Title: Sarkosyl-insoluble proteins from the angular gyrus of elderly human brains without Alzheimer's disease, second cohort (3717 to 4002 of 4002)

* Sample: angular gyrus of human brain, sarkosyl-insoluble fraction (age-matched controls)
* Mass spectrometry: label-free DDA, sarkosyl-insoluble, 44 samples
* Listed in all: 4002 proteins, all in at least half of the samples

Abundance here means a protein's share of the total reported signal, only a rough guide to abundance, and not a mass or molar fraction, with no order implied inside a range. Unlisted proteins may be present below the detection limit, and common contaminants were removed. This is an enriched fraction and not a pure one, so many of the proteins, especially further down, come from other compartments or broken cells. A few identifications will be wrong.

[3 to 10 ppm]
gene,known_location
ACHE,synapse and secreted
ACOT1,cytoplasm and cytosol
ACP4,membrane
ACSBG1,cytoplasm and cytoplasmic vesicle
ACTL6A,nucleus
ACTR10,cytoplasm and cytoskeleton
ADSS1,cytoplasm
AFF3,nucleus
AIF1L,cytoplasm and cytoskeleton
ALDH1L2,mitochondrion
AMPD1,
ANKRD6,
ANO7,cell membrane and cell junction
APBA2,
APOL2,cytoplasm
APTX,nucleus and nucleoplasm
ARID1A,nucleus
ASTN1,cell membrane and perikaryon
ATG2B,preautophagosomal structure membrane and lipid droplet
B4GALNT2,Golgi and cytoplasmic vesicle membrane
BBS2,cell projection and cilium membrane
BORCS6,lysosome
CACNA1B,membrane
CASKIN1,cytoplasm
CCDC198,cell membrane and cytoplasmic vesicle
CCNL1,nucleus and nucleoplasm
CELF4,nucleus and cytoplasm
CHD1,nucleus and cytoplasm
CKAP4,endoplasmic reticulum and cell membrane
CLCN5,Golgi and endosome membrane
COIL,nucleus and cajal body
COL4A4,secreted and extracellular space
COX6A1,mitochondrion
CPNE8,
CPSF7,nucleus and cytoplasm
CPXM2,secreted
CRIP1,
CSRP2,nucleus
CTNND1,cell junction and adherens junction
CUL9,cytoplasm
CYC1,mitochondrion
DDX11L8,nucleus and nucleolus
DNAJC7,cytoplasm and nucleus
DPF2,nucleus and cytoplasm
DYNLRB2,cytoplasm and cytoskeleton
DYSF,cell membrane and sarcolemma
EML3,cytoplasm and cytoskeleton
EML6,cytoplasm and cytoskeleton
ENTPD1,membrane and caveola
ERCC6L,chromosome and centromere
ERP44,endoplasmic reticulum
EVI5L,
FAM120A,cytoplasm and cell membrane
FNBP1,cytoplasm and cytoskeleton
FRMD5,membrane and cell junction
FRMPD4,cell projection and dendritic spine
GATAD2A,nucleus and chromosome
GCC1,cytoplasm and Golgi
GCHFR,nucleus and cytoplasm
GDAP1L1,
GGT5,membrane
GMPPA,cytoplasm
GRIN2D,cell membrane and postsynaptic cell membrane
GRM5,cell membrane
GTF3C5,nucleus
HECTD3,cytoplasm and perinuclear region
HERC1,membrane and cytoplasm
HHEX,nucleus and nuclear body
HK2,mitochondrion and cytoplasm
HLA-DRB1,cell membrane and endoplasmic reticulum
HSPA12B,
IGHV4-30-2,secreted and cell membrane
IGKV1-27,secreted and cell membrane
IGKV2-28,secreted and cell membrane
IGKV2D-29,secreted and cell membrane
IGLV2-8,secreted and cell membrane
INSM2,cytoplasm and nucleus
ITGAX,membrane
JAKMIP3,Golgi
JCAD,cell junction and adherens junction
KAZN,cytoplasm and cytoskeleton
KIF1C,cytoplasm and cytoskeleton
LETM2,mitochondrion
LRP2,apical cell membrane and endosome lumen
LZTS3,synapse and postsynaptic density
MACROH2A1,nucleus and chromosome
MAOA,mitochondrion
MAP7D3,cytoplasm and cytoskeleton
MAT1A,
MCTS2,cytoplasm
MGST3,mitochondrion
MINDY1,
MRGPRG,cell membrane
MRPL27,mitochondrion
MRPL3,mitochondrion
MRPL30,mitochondrion
MTSS2,cytoplasm and cell projection
MTUS2,cytoplasm and cytoskeleton
MYO1H,
MYOF,cell membrane and nucleus
NAA10,cytoplasm and nucleus
NDUFB7,mitochondrion
NF1,nucleus and nucleolus
NIBAN1,cytoplasm and membrane
NISCH,cell membrane and cytoplasm
NOVA1,nucleus
NPNT,secreted and extracellular space
NSUN5,nucleus and nucleolus
NUDT4B,cytoplasm
OR1S2,cell membrane
PABPN1,nucleus and cytoplasm
PALMD,cytoplasm and cell projection
PASK,cytoplasm and nucleus
PCP4L1,
PHTF1,endoplasmic reticulum and Golgi
PLCB2,
PLEKHG2,
PLEKHO2,
PLXNB2,cell membrane
PNCK,cytoplasm and nucleus
POLE,nucleus
POTEJ,
PPP2R5C,nucleus and chromosome
PRDM13,nucleus
PRTFDC1,
PRXL2A,cytoplasm and secreted
PWWP2A,nucleus
QSOX1,Golgi and secreted
RAB13,cell membrane and cytoplasmic vesicle membrane
RAB22A,endosome membrane and cell membrane
RBP7,cytoplasm
RELCH,recycling endosome and Golgi
RHOU,cell membrane and Golgi
RIN3,cytoplasm and cytoplasmic vesicle
RNMT,nucleus
RTTN,cytoplasm and cytoskeleton
SARDH,mitochondrion
SFMBT1,nucleus
SGO2,nucleus and chromosome
SH3D21,
SLC16A12,cell membrane and basolateral cell membrane
SLC25A12,mitochondrion
SLC2A1,cell membrane and melanosome
SLC4A1AP,nucleus and cytoplasm
SLC7A5,apical cell membrane and cell membrane
SLC8A3,cell membrane and perikaryon
SNTB2,membrane and cytoplasmic vesicle
SNX27,early endosome membrane and cytoplasm
SP100,nucleus and pml body
SPOCK2,secreted and extracellular space
SRRM3,
STX19,cell membrane and cytoplasm
STXBP2,
SULT1A2,cytoplasm
SYNM,cytoplasm and cytoskeleton
TARBP1,
TARS3,cytoplasm and nucleus
TET2,nucleus and chromosome
THOC2,nucleus and cytoplasm
TIAL1,nucleus and cytoplasm
TIMELESS,nucleus and chromosome
TLR6,cell membrane and cytoplasmic vesicle
TMEM63B,cell membrane and endoplasmic reticulum
TMEM86B,endoplasmic reticulum and cytoplasm
TNRC6C,
TONSL,nucleus and chromosome
TOP2B,nucleus and nucleolus
TRIM3,cytoplasm and early endosome
TRMT13,
UBA52,cytoplasm and nucleus
USP12,nucleus and cytoplasm
USP8,cytoplasm and nucleus
VASP,cytoplasm and cytoskeleton
ZFR,nucleus and cytoplasm
ZNF574,nucleus
ZRSR2,nucleus

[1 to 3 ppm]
symbol,known_location
ABCA2,endosome membrane and lysosome
ABCA6,Golgi
ADAM7,membrane
ADAMTS15,secreted and extracellular space
ALOX12,cytoplasm and cytosol
ANKIB1,
APC2,cytoplasm and cytoskeleton
ARMC3,
ARVCF,cell junction and adherens junction
ASPSCR1,endomembrane system and endoplasmic reticulum
ATP8A2,membrane and Golgi
BAHCC1,
BMP7,secreted
BTF3,cytoplasm and nucleus
C1orf141,
CCDC39,cytoplasm and cytoskeleton
CCK,secreted
CCNB2,
CCNO,cytoplasm and nucleus
CCT6B,cytoplasm
CDK15,
CTNND2,nucleus and cell junction
DCDC2B,
DLGAP3,cell membrane and postsynaptic density
EGFR,cell membrane and endoplasmic reticulum
EIF4A3,nucleus and cytoplasm
ERCC6L2,nucleus and cytoplasm
FBLN7,secreted and extracellular space
FBXO3,nucleus
FBXW11,cytoplasm and nucleus
FGF14,nucleus
GHITM,mitochondrion
GPRASP3,cytoplasm and nucleus
GRM2,cell membrane and synapse
GUCY1A1,cytoplasm
H2BC11,nucleus and chromosome
HNRNPAB,nucleus and cytoplasm
HSP90AB2P,cytoplasm
ILDR1,cell membrane and cell junction
ITIH5,secreted
ITPR2,endoplasmic reticulum and cytoplasmic vesicle
KIAA1586,
KIF13B,cytoplasm and cytoskeleton
KLHDC7A,membrane
KMO,mitochondrion
MACROD2,nucleus
MAP3K12,cytoplasm and cell membrane
MESD,endoplasmic reticulum
MIEN1,cytoplasm and cytosol
MRPL1,mitochondrion
MSH2,nucleus and chromosome
MYH4,cytoplasm and myofibril
NAA16,
NANOS1,cytoplasm and perinuclear region
NSD1,nucleus and chromosome
PCDHGB2,cell membrane
PDGFRL,secreted
PIK3R1,
PKP2,nucleus and cell junction
PMPCA,mitochondrion
POLR1A,nucleus and nucleolus
POSTN,Golgi and secreted
PPP1R36,
PPP2R5D,cytoplasm and nucleus
PREX1,cytoplasm and cytosol
PSD2,cell membrane and cell projection
PTK2,cell junction and focal adhesion
PUS1,mitochondrion and nucleus
Q8N7P7,
RAE1,cytoplasm and nucleus
RFX7,nucleus
RPA3,nucleus
SBNO1,nucleus
SCN2A,cell membrane
SNX15,cytoplasm and membrane
SNX32,
SOS2,
SPOUT1,cytoplasm and cytoskeleton
SUMO3,cytoplasm and nucleus
TAOK1,cytoplasm
TBC1D2,cytoplasm and cytoplasmic vesicle
TINF2,nucleus and chromosome
TMEM33,endoplasmic reticulum and melanosome
TOX2,nucleus
TRANK1,
TRAPPC3,Golgi and endoplasmic reticulum
TSFM,mitochondrion
TTC29,cytoplasm and cytoskeleton
TTC9C,
UBL3,cell membrane
USP32,Golgi
VWA1,secreted and extracellular space
ZC3H12C,
ZNF783,nucleus

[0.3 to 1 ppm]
gene,known_location
ABCC1,cell membrane and basolateral cell membrane
CATSPER1,cell projection and cilium
CEMIP,nucleus and cytoplasm
IGHV1-24,secreted and cell membrane
INPPL1,cytoplasm and cytosol
MANF,secreted and endoplasmic reticulum
OLIG2,nucleus and cytoplasm
OSBPL7,cytoplasm and cytosol
PPP6C,mitochondrion and cytoplasm
SPATA31C2,membrane
TBC1D4,cytoplasm
TGM6,cytoplasm
TRPC6,cell membrane
UBE2C,
ZFYVE1,Golgi and endoplasmic reticulum

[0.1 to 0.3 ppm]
gene,known_location
MYBBP1A,cytoplasm and nucleus